**PS 18:1_19:0**

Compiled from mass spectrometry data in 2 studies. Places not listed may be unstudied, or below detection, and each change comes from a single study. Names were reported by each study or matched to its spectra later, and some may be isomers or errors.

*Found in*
* tongue (Homo sapiens); 1 study
* liver (Mus musculus); 1 study
* brain (Mus musculus); 1 study